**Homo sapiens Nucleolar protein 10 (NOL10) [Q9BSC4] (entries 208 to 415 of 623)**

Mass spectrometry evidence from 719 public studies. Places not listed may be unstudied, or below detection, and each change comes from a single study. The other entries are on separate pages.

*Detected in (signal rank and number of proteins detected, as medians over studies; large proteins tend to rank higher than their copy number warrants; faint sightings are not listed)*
* SK-HEP-1 cells  #1900 of 3600 (1 study)
* OVCAR-3 cells  #2900 of 8700 (2 studies, 1900 to 3800)
* NCI-H1975 cells  #2700 of 7900 (1 study)
* glioblastoma cells  #2600 of 7200 (1 study)
* HT-29 cells  #2700 of 7500 (5 studies, 1500 to 3600)
* OE33 cells  #2100 of 4600 (2 studies, 2000 to 2200)
* ARPE-19 cells  #2800 of 8300 (1 study)
* Kasumi-1 cells  #2300 of 5200 (2 studies, 1900 to 2600)
* peripheral blood leukemia cells  #2300 of 5600 (3 studies, 2200 to 2600)
* blood outgrowth endothelial cells  #2900 of 8300 (1 study)
* PANC-1 cells  #2800 of 7800 (3 studies, 2700 to 2900)
* diffuse intrinsic pontine glioma cells  #1600 of 2600 (1 study)
* CuFi-5 cells  #1900 of 3700 (1 study)
* Expi293F cells  #1800 of 3400 (1 study)
* HaCaT cells  #2900 of 8400 (3 studies, 1800 to 4300)
* SD-1 cells  #2400 of 5700 (1 study)
* valve interstitial cells  #2800 of 7600 (1 study)
* naive pluripotent stem cells  #2100 of 4300 (1 study)
* GAMG cells  #2700 of 7000 (2 studies, 2400 to 2900)
* WM239A cells  #2700 of 7200 (1 study)
* Patu-T cells  #1700 of 2800 (1 study)
* iPSC-derived endothelial cells  #2600 of 6700 (1 study)
* ERα-CALUX cells  #2200 of 4700 (1 study)
* skin tumor  #2600 of 6500 (1 study)
* colon cancer cells  #2500 of 6100 (1 study)
* NLF cells  #1900 of 3600 (1 study)
* SEM cells  #2900 of 8100 (1 study)
* osteosarcoma cells  #2700 of 7100 (1 study)
* PC-3 cells  #2600 of 6600 (8 studies, middle half 2500 to 3100)
* CD8+ CAR-T cells  #2600 of 6400 (1 study)
* JHOC-5 cells  #2700 of 6900 (2 studies, 2400 to 3000)
* urothelial tumor cells  #2000 of 3700 (1 study)
* patient-derived tumoroids  #2700 of 6600 (1 study)
* H441 cells  #2900 of 7600 (3 studies, 610 to 3100)
* MOLM-13 cells  #2900 of 7600 (2 studies, 2700 to 3100)
* U937 cells  #2500 of 5800 (5 studies, 1900 to 2600)
* EOL-1 cells  #2500 of 5900 (1 study)
* CD34+ hematopoietic stem/progenitor cells  #2800 of 7000 (1 study)
* Caco-2 cells  #2600 of 6000 (4 studies, 1700 to 3900)
* KG-1a cells  #2600 of 6000 (1 study)
* BT-474 cells  #2500 of 5600 (3 studies, 2400 to 4400)
* A2780 cells  #2800 of 7300 (3 studies, 2400 to 2900)
* A549 cells (Homo sapiens with Influenza B virus)  #2400 of 5300 (1 study)
* MCF7 cells  #2700 of 6400 (17 studies, middle half 2200 to 3000)
* LNCaP cells  #2700 of 6400 (4 studies, 1700 to 4000)
* umbilical vein endothelial cells  #2700 of 6500 (1 study)
* giant cell tumor of bone cells  #2800 of 7000 (1 study)
* SK-MEL-2 cells  #2700 of 6600 (1 study)
* iPS cells  #2100 of 3800 (4 studies, 1800 to 3700)
* DLD-1 cells  #2300 of 4600 (7 studies, 1400 to 3100)
* MM6 cells  #2600 of 5900 (1 study)
* iPSC-derived neurons  #2900 of 7500 (4 studies, 1900 to 4600)
* foreskin fibroblasts  #2900 of 7200 (1 study)
* SIG-M5 cells  #2600 of 5800 (1 study)
* keratinocytes  #2300 of 4400 (2 studies, 2000 to 2500)
* SKM-1 cells  #2600 of 6000 (1 study)
* SCaBER cells  #2500 of 5400 (1 study)
* HPNE cells  #2400 of 4900 (1 study)
* RCC4 cells  #2700 of 6300 (1 study)
* 2-cell embryo  #2700 of 6100 (1 study)
* neural progenitor cells  #2900 of 7300 (3 studies, 1700 to 3600)
* cancer cell lines  #2900 of 6900 (2 studies, 2200 to 3500)
* SK-MEL-239 cells  #2400 of 4700 (1 study)
* HFFF-TERT fibroblasts  #2900 of 6900 (2 studies, 2800 to 3000)
* HK-2 cells (Homo sapiens with Severe acute respiratory syndrome coronavirus 2)  #2300 of 4300 (1 study)
* BJ-5ta cells  #2800 of 6400 (1 study)
* SET-2 cells  #2700 of 5900 (1 study)
* breast tumor  #2300 of 4400 (2 studies, 1800 to 2800)
* T47D cells  #2700 of 5700 (4 studies, 2200 to 3600)
* H9 embryonic stem cells  #2400 of 4600 (1 study)
* Ramos cells  #2400 of 4500 (3 studies, 1900 to 2700)
* THP-1 cells  #2800 of 6100 (10 studies, middle half 2300 to 3100)
* Ewing sarcoma cells  #3000 of 7300 (1 study)
* HPAF-II cells  #2500 of 4900 (1 study)
* MM.1S cells  #2700 of 5900 (7 studies, 1500 to 3600)
* colorectal cancer organoids  #2800 of 6300 (2 studies, 2700 to 3000)
* mesenchymal stem cells  #3000 of 6900 (2 studies, 2700 to 3200)
* H1944 cells  #1800 of 2700 (1 study)
* PNT1A cells  #2600 of 5300 (1 study)
* C-28/I2 cells  #2200 of 3800 (1 study)
* HFFF-TERT fibroblasts (Homo sapiens with Vaccinia virus)  #3000 of 6900 (2 studies, 2900 to 3100)
* OCI-AML5 cells  #2700 of 5900 (1 study)
* HUVEC-CS cells  #2800 of 5900 (1 study)
* NT2-D1 cells  #2500 of 4800 (1 study)
* K029A cells  #2900 of 6600 (1 study)
* MDA-MB-231 cells  #2500 of 5000 (26 studies, middle half 1800 to 2800)
* UT-7 cells  #2700 of 5900 (1 study)
* SK-OV-3 cells  #2200 of 3900 (1 study)
* CHLA-266 cells  #1900 of 2700 (1 study)
* enteroids  #2900 of 6300 (1 study)
* P12-ICHIKAWA cells  #2100 of 3300 (1 study)
* LM2 cells  #3100 of 7400 (1 study)
* epidermis of skin equivalent  #2200 of 3700 (1 study)
* bone marrow mesenchymal stem cells  #3100 of 7100 (1 study)
* NCI-H1650 cells  #2100 of 3300 (1 study)
* HPB-ALL cells  #2100 of 3200 (1 study)
* coronary artery endothelial cells  #2600 of 4800 (2 studies, 1900 to 3200)
* iPSC-derived cardiomyocyte differentiation culture  #2400 of 4400 (1 study)
* PEER cells  #2200 of 3400 (1 study)
* HUVEC  #3000 of 6500 (5 studies, 2200 to 4700)
* THP-1 macrophages  #2900 of 5900 (2 studies, 2500 to 3300)
* Merkel cell carcinoma xenograft tumor (Homo sapiens with Mus musculus)  #3900 of 11000 (1 study)
* CD34+ bone marrow cells  #2400 of 4100 (1 study)
* LPS141 cells  #3100 of 6600 (1 study)
* naive T cells  #2800 of 5400 (1 study)
* PL-21 cells  #2900 of 5700 (1 study)
* CCRF-CEM cells  #2300 of 3600 (1 study)
* IGROV1 cells  #2700 of 5200 (1 study)
* NB4 cells  #2700 of 4900 (2 studies, 2400 to 3000)
* BT-549 cells  #3200 of 7000 (3 studies, 2600 to 3800)
* peripheral blood mononuclear cells  #2500 of 4300 (2 studies, 640 to 4300)
* liver sinusoidal endothelial cells  #3200 of 6800 (1 study)
* SK-N-SH cells (Homo sapiens with Japanese encephalitis virus)  #2200 of 3200 (1 study)
* A431/CCKBR cells  #2300 of 3500 (1 study)
* LS174T cells  #2700 of 4700 (2 studies, 2300 to 3000)
* OKF6/TERT1 cells  #2500 of 4100 (1 study)
* CD4+ CAR-T cells  #2800 of 5100 (1 study)
* intestinal epithelial cell monolayers  #2900 of 5500 (1 study)
* A549 cells (Homo sapiens with Severe acute respiratory syndrome coronavirus 2)  #3000 of 6000 (2 studies, 2000 to 4000)
* HBEC3-KT cells  #2600 of 4600 (1 study)
* patient-derived glioblastoma cells  #2500 of 4100 (1 study)
* BT40 cells  #2700 of 4600 (1 study)
* C3A cells  #2300 of 3400 (1 study)
* RS4;11 cells  #3000 of 5800 (1 study)
* A549-ACE2 cells  #3000 of 5700 (2 studies, 2500 to 3400)
* SeAx cells  #2300 of 3500 (1 study)
* SK-N-SH cells (Homo sapiens with West Nile virus)  #2200 of 3200 (1 study)
* H4 cells  #2800 of 5100 (1 study)
* ACHN cells  #2300 of 3400 (1 study)
* MV4-11 cells  #3200 of 6700 (5 studies, 2600 to 4300)
* AsPC-1 cells  #2900 of 5300 (2 studies, 2300 to 3500)
* DU145 cells  #3100 of 6200 (2 studies, 3000 to 3300)
* QH cells  #2400 of 3500 (1 study)
* SKOV3-IP1 cells  #3200 of 6300 (1 study)
* mobilized peripheral blood CD34+ cells  #3600 of 8300 (1 study)
* A549-ACE2 cells (Homo sapiens with Severe acute respiratory syndrome coronavirus 2)  #3000 of 5700 (2 studies, 2600 to 3500)
* HFFF-TERT fibroblasts (Homo sapiens with Human betaherpesvirus 5)  #3400 of 7000 (2 studies, 2100 to 4700)
* hTERT RPE-1 cells  #3600 of 7800 (2 studies, 3500 to 3700)
* LM3 cells  #2900 of 5300 (1 study)
* vertebra  #3000 of 5700 (1 study)
* Caki-1 cells  #2300 of 3400 (1 study)
* pericytes  #3300 of 6500 (1 study)
* dermal fibroblasts  #3200 of 6200 (4 studies, 2800 to 4700)
* Mono-Mac-6 cells  #3100 of 6000 (1 study)
* T24 cells  #3600 of 7700 (2 studies, 3100 to 4000)
* glioblastoma stem cells  #2400 of 3400 (1 study)
* bone marrow plasma cells  #2500 of 3900 (1 study)
* OCI-AML3 cells  #2700 of 4300 (3 studies, 2600 to 3400)
* ChiPS4 cells  #2500 of 3900 (1 study)
* pleura  #3100 of 5500 (1 study)
* ES-2 cells  #2900 of 4800 (1 study)
* fibroblasts (Homo sapiens with Murine respirovirus)  #3500 of 7300 (1 study)
* ML-2 cells  #3200 of 5800 (1 study)
* HPAC cells  #3300 of 6100 (1 study)
* pericytes (Homo sapiens with Severe acute respiratory syndrome coronavirus 2)  #3400 of 6500 (1 study)
* limbal epithelial stem cells  #2700 of 4100 (1 study)
* lung  #4100 of 9800 (2 studies, 3900 to 4400)
* AML cells  #3200 of 5800 (4 studies, 1800 to 3600)
* pericytes (Homo sapiens with Human immunodeficiency virus 1 with Severe acute respiratory syndrome coronavirus 2)  #3400 of 6500 (1 study)
* stem cell-derived islets  #2900 of 4700 (1 study)
* NCI-H292 cells  #3300 of 6000 (1 study)
* mesangial cells  #3500 of 6800 (1 study)
* cerebral organoids  #3100 of 5400 (3 studies, 2800 to 5300)
* N/TERT keratinocytes  #2900 of 4700 (1 study)
* HFFF2 cells  #3500 of 6700 (1 study)
* 1BR3-hTERT cells  #3700 of 7400 (1 study)
* DKFZ-BT40 cells  #3200 of 5600 (1 study)
* colorectal tumor  #3800 of 8000 (2 studies, 2700 to 4900)
* RPTEC/TERT1 cells  #2700 of 4000 (1 study)
* colon organoids  #3700 of 7500 (1 study)
* AGS cells  #3100 of 5300 (3 studies, 2500 to 3200)
* Ewing sarcoma xenograft tumors (Homo sapiens with Mus musculus)  #3200 of 5600 (1 study)
* OVSAHO cells  #3100 of 5000 (1 study)
* neural stem cells  #4000 of 8400 (2 studies, 2400 to 5600)
* BeWo b30 cells  #2800 of 4000 (1 study)
* Capan-2 cells  #3100 of 4900 (1 study)
* NIH:OVCAR-3 cells  #3100 of 4900 (1 study)
* skin organoid epidermis  #3700 of 7100 (1 study)
* leukemic stem/progenitor cells  #4000 of 7800 (1 study)
* cancer-associated fibroblasts  #3700 of 6700 (2 studies, 3500 to 3800)
* iPSC-derived midbrain progenitor cells  #3700 of 6700 (1 study)
* HK-2 cells  #3100 of 4600 (2 studies, 2900 to 3200)
* Huh7 xenograft tumor (Homo sapiens with Mus musculus)  #3000 of 4400 (1 study)
* iPSC-derived neuronal cells  #4000 of 7600 (1 study)
* MOLT-4 cells  #3600 of 6100 (1 study)
* osteoblasts  #3900 of 7100 (1 study)
* iPSC-derived myoblasts  #3500 of 5700 (1 study)
* iPSC-derived neural cells  #4200 of 8300 (1 study)
* CaOV3 cells  #3300 of 5000 (1 study)
* IMR-90 cells  #4000 of 7500 (1 study)
* lentoid bodies  #4400 of 8700 (1 study)
* Ishikawa cells  #3900 of 6800 (1 study)
* EBC-1 cells  #4000 of 7100 (1 study)
* iPSC-derived microglia  #3800 of 6500 (1 study)
* DKFZ-BT66 cells  #3600 of 5700 (1 study)
* breast  #3700 of 5900 (1 study)
* HFFF2 cells (Homo sapiens with Human betaherpesvirus 5)  #4000 of 6800 (1 study)
* jejunal enteroids  #4000 of 6700 (1 study)
* THP-1 cells (Homo sapiens with Semliki Forest virus)  #3400 of 4900 (1 study)
* luminal progenitor cells  #3700 of 5800 (1 study)
* iPSC-derived astrocytes  #4000 of 6800 (2 studies, 3800 to 4300)
* prostate cancer organoids  #4100 of 7100 (1 study)
* vertebra bone marrow  #3600 of 5400 (1 study)
* astrocytes  #3700 of 5600 (1 study)
* OECM-1 cells  #4000 of 6700 (1 study)
* HCT-15 cells  #3600 of 5400 (1 study)
* germinal vesicle oocytes  #3800 of 6000 (1 study)
* fibroblasts (Homo sapiens with human cytomegalovirus)  #4000 of 6600 (1 study)